**Uncharacterized HTH-type transcriptional regulator YvaP (yvaP) in Bacillus subtilis [O32238]**

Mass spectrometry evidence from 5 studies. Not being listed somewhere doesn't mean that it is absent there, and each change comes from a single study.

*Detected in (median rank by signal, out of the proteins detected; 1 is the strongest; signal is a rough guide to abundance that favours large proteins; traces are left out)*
spores and germinating cells; rank 690 of 1500 (1 study)
cultured cells; rank 930 of 1800 (2 studies, 820 to 1000)

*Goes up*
3% ethanol (60 min) vs untreated, in Bacillus subtilis PY79 wild-type cells: 2x (n=3)
3% ethanol (60 min) vs untreated, in stressosome deletion strain, in Bacillus subtilis PY79 cells with clean deletion of rsbRA-rsbS and all other stressosome components: 3.3x (n=3)
3% ethanol (60 min) vs untreated, in rsbRA/rsbS stop-codon strain, in Bacillus subtilis PY79 cells with stop codons in rsbRA and rsbS and deletion of other stressosome components: 2.2x (n=3)
32 h vs 8 h of biofilm growth, in pellicle biofilm of Bacillus subtilis NCIB 3610: 1.5x (n=3)